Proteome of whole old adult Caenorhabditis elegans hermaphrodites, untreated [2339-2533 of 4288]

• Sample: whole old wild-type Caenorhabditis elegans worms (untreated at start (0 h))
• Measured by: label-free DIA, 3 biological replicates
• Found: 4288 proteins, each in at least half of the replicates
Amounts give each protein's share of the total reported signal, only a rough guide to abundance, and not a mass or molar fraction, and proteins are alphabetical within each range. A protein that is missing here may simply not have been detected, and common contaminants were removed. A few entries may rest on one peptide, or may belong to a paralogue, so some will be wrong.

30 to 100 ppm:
gene,protein_name
acox-3,Acyl-coenzyme A oxidase acox-3
adr-1,A-to-I RNA editing regulator adr-1
akap-1,KH domain-containing protein akap-1
alg-1,Protein argonaute-1
alh-13,Probable delta-1-pyrroline-5-carboxylate synthase
ama-1,DNA-directed RNA polymerase II subunit RPB1
aqp-4,Aquaporin
arrd-14,Arrestin C-terminal-like domain-containing protein
asp-13,Peptidase A1 domain-containing protein
B0403.3,Uncharacterized protein B0403.3
bca-1,Beta carbonic anhydrase 1
bicd-1,Protein bicaudal D homolog
C04E12.2,T20D4.11-like domain-containing protein
C08F11.12,UPF0375 protein C08F11.12
C43E11.9,60S ribosome subunit biogenesis protein NIP7 homolog
C47B2.2,Phosphoribosyltransferase domain-containing protein
C53B7.2,TIL domain-containing protein
catp-3,Cation-transporting P-type ATPase N-terminal domain-containing protein
cdap-2,SH3 domain-containing protein
cdl-1,Histone RNA hairpin-binding protein
cebp-1,CCAAT/enhancer-binding protein homolog 1
ced-1,Cell death abnormality protein 1
CELE_F08F8.7,Ribulose-phosphate 3-epimerase
CELE_F28C6.8,Phosphatidylglycerophosphatase and protein-tyrosine phosphatase 1
CELE_F35F10.1,PAW domain-containing protein
CELE_F39H2.3,Aminomethyltransferase folate-binding domain-containing protein
CELE_F52C12.6,non-specific serine/threonine protein kinase
CELE_F53B3.6,RNA-binding protein 6
CELE_F53C11.1,CUB_2 domain-containing protein
CELE_F56A11.5,MOSC domain-containing protein
CELE_F56C9.6,LsmAD domain-containing protein
CELE_K11D12.7,BPTI/Kunitz inhibitor domain-containing protein
CELE_M01F1.4,Transmembrane protein 245
CELE_R04B5.5,Sorbitol dehydrogenase
CELE_R148.5,PID domain-containing protein
CELE_R193.2,VWFA domain-containing protein
CELE_T19D12.1,VWFA domain-containing protein
CELE_T24G10.2,DM2 domain-containing protein
CELE_W04G3.5,Ribose-phosphate pyrophosphokinase N-terminal domain-containing protein
CELE_W06B4.2,N-acetyl-D-glucosamine kinase
CELE_Y37E11B.5,tRNA-dihydrouridine(47) synthase [NAD(P)(+)]
CELE_Y47G6A.18,Golgi phosphoprotein 3 homolog sauron
CELE_Y59A8B.8,Gamma-soluble NSF attachment protein
CELE_Y71H2AM.1,N(6)-L-threonylcarbamoyladenine synthase
CELE_Y87G2A.13,Lysosomal cobalamin transporter
cfim-2,RRM domain-containing protein
cgp-1,GTP-binding protein cgp-1
ckb-2,Choline kinase B2
cku-70,Ku domain-containing protein
clec-84,C-type lectin domain-containing protein
cogc-5,Conserved oligomeric Golgi complex subunit 5
col-38,Cuticle collagen 38
comt-4,O-methyltransferase
cor-1,Coronin-like protein cor-1
cpg-3,Chondroitin proteoglycan 3
cpr-1,Gut-specific cysteine proteinase
cutl-16,ZP domain-containing protein
cyb-3,G2/mitotic-specific cyclin-B3
cyn-13,Peptidyl-prolyl cis-trans isomerase E
cyp-25a2,Cytochrome P450
daf-18,"Phosphatidylinositol 3,4,5-trisphosphate 3-phosphatase and dual-specificity protein phosphatase daf-18"
dcp-66,Transcription factor dcp-66
dhs-22,"DeHydrogenases, Short chain"
dnc-3,DyNactin Complex component
dohh-1,Deoxyhypusine hydroxylase
ehs-1,EHS-1
ent-1,Equilibrative nucleoside transporter 1
erp-44.2,Endoplasmic reticulum resident protein 44.2
exc-13,Excretory canal abnormal exc-13
F42A8.1,Uncharacterized protein F42A8.1
F59B2.3,N-acetylglucosamine-6-phosphate deacetylase
fahd-1,"Oxaloacetate tautomerase fahd-1, mitochondrial"
faxc-2,Failed axon connections homolog
fbxa-64,F-box domain-containing protein
ftn-1,Ferritin
ges-1,Gut esterase 1
glh-2,ATP-dependent RNA helicase glh-2
gstk-1,Glutathione S-transferase kappa 1
hcp-6,Condensin-2 complex subunit hcp-6
hecd-1,E3 ubiquitin-protein ligase hecd-1
hlh-30,Helix-loop-helix protein 30
hpo-31,"CCA tRNA nucleotidyltransferase 1, mitochondrial"
hpo-8,Very-long-chain (3R)-3-hydroxyacyl-CoA dehydratase hpo-8
hsp-16.41,Heat shock protein Hsp-16.41
idhg-2,"Isocitrate dehydrogenase [NAD] subunit, mitochondrial"
idpc-3,"Intrinsically Disordered Protein, class C"
ifo-1,Intermediate Filament Organize
ipmk-1,Kinase
klp-7,Kinesin-like protein
lias-1,"Lipoyl synthase, mitochondrial"
lig-1,DNA ligase 1
lmtr-2,Ragulator complex protein LAMTOR2 homolog
mans-1,"alpha-1,2-Mannosidase"
mct-3,Major facilitator superfamily (MFS) profile domain-containing protein
metl-1,tRNA (guanine-N(7)-)-methyltransferase
mmaa-1,"Methylmalonic aciduria type A homolog, mitochondrial"
mpdu-1,Mannose-P-dolichol utilization defect 1 protein homolog
mpk-1,Mitogen-activated protein kinase mpk-1
mrg-1,Mortality factor related protein 1
mrpl-40,Large ribosomal subunit protein mL40
mrpl-49,Large ribosomal subunit protein mL49
mrps-26,Small ribosomal subunit protein mS26
mrps-34,"Mitochondrial Ribosomal Protein, Small"
nape-2,N-acyl-phosphatidylethanolamine-hydrolyzing phospholipase D 2
nhx-4,Sodium/hydrogen exchanger
npp-8,Nucleoporin_N domain-containing protein
nra-2,Nicalin
nse-1,Phorbol-ester/DAG-type domain-containing protein
pbo-1,EF-hand domain-containing protein
pcyt-1,Putative choline-phosphate cytidylyltransferase
pdcd-2,MYND-type domain-containing protein
pept-1,Peptide transporter family 1
pnp-1,Purine nucleoside phosphorylase
pqn-27,Prion-like-(Q/N-rich)-domain-bearing protein
prp-3,U4/U6 small nuclear ribonucleoprotein Prp3
prp-9,Matrin-type domain-containing protein
R107.2,ATP-dependent (S)-NAD(P)H-hydrate dehydratase
rde-12,DEAD-box ATP-dependent RNA helicase rde-12
rme-8,Endocytosis protein RME-8
rsd-6,Tudor domain-containing protein
scpl-4,Mitochondrial import inner membrane translocase subunit TIM50
sec-24.2,Yeast SEC homolog
set-26,Histone-lysine N-methyltransferase set-26
skr-3,Skp1-related protein
smn-1,Survival motor neuron protein
snt-1,Synaptotagmin-1
snx-6,PX domain-containing protein
spk-1,Serine/threonine-protein kinase spk-1
sur-5,Acetoacetyl-CoA synthetase
tasp-1,TASPase homolog
teg-4,Splicing factor 3B subunit 3
tsp-1,Tetraspanin-1
tsp-8,Tetraspanin
uaf-2,Splicing factor U2AF 35 kDa subunit
unc-11,Phosphatidylinositol-binding clathrin assembly protein unc-11
vps-24,Charged multivesicular body protein 3
Y45G12B.3,"L-2-hydroxyglutarate dehydrogenase, mitochondrial"
y62h9a.4,DUF4362 domain-containing protein
zipt-11,Zinc transporter ZIP11

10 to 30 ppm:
symbol,description
acl-14,Phospholipid/glycerol acyltransferase domain-containing protein
C05D9.3,Uncharacterized integrin beta-like protein C05D9.3
C35D10.1,ER membrane protein complex subunit 7 homolog
C44E4.5,NudC domain-containing protein 1
C53H9.2,Large subunit GTPase 1 homolog
C55A6.12,THAP4-like heme-binding beta-barrel domain-containing protein
CELE_F13C5.2,Bromo domain-containing protein
CELE_F21C10.7,Ig-like domain-containing protein
CELE_F22F4.5,DUF4265 domain-containing protein
CELE_F28B3.10,Chloride channel protein CLC-d
CELE_F37C4.6,Pyridine nucleotide-disulfide oxidoreductase domain-containing protein 2
CELE_F43G6.10,Small hydrophilic protein
CELE_F52E1.14,ZP domain-containing protein
CELE_R11H6.4,PEST proteolytic signal-containing nuclear protein
CELE_R13D11.4,aralkylamine N-acetyltransferase
CELE_T21D12.12,BPTI/Kunitz inhibitor domain-containing protein
CELE_W04G3.11,Biogenesis of lysosome-related organelles complex 1 subunit 2
CELE_Y26E6A.3,Methyltransferase-like 26
CELE_Y39B6A.42,Uncharacterized protein
CELE_Y48G9A.9,Protein-tyrosine phosphatase
CELE_Y69H2.7,ATP-dependent DNA helicase
CELE_Y82E9BR.14,Glycolipid transfer protein domain-containing protein
CELE_ZK180.6,Prion-like-(Q/N-rich)-domain-bearing protein
col-63,Nematode cuticle collagen N-terminal domain-containing protein
dnj-20,DnaJ homolog dnj-20
egg-2,LDL receptor repeat-containing protein egg-2
fipp-1,Pre-mRNA polyadenylation factor Fip1 domain-containing protein
fzo-1,Transmembrane GTPase fzo-1
gbh-1,Probable gamma-butyrobetaine dioxygenase
gfat-1,glutamine--fructose-6-phosphate transaminase (isomerizing)
gly-4,Polypeptide N-acetylgalactosaminyltransferase 4
hap-1,Inosine triphosphate pyrophosphatase
ifp-1,Intermediate filament protein ifp-1
inx-9,Innexin
ivph-3,Inappropriate Vulval cell Proliferation Homolog
lnkn-1,Protein linkin
lpr-3,LiPocalin-Related protein
lsy-22,STI1 domain-containing protein
mff-2,Mitochondrial fission factor
mogs-1,Mannosyl-oligosaccharide glucosidase
mop-25.2,MO25-like protein 2
mrpl-50,Large ribosomal subunit protein mL50
noah-2,PAN domain protein
plpp-1.1,Phosphatidic acid phosphatase type 2/haloperoxidase domain-containing protein
pmt-1,Phosphoethanolamine N-methyltransferase 1
ppk-2,1-phosphatidylinositol-5-phosphate 4-kinase
puf-9,PUM-HD domain-containing protein
R12E2.11,Orotate phosphoribosyltransferase
rbm-22,Pre-mRNA-splicing factor RBM22
rpoa-1,DNA-directed RNA polymerase subunit
spr-5,Lysine-specific histone demethylase 1
srpa-72,Signal recognition particle subunit SRP72
T19C3.5,Uncharacterized protein T19C3.5
usip-1,U6 snRNA-specific terminal uridylyltransferase
vwa-8,VWFA domain-containing protein
ZK1320.2,Uncharacterized protein ZK1320.2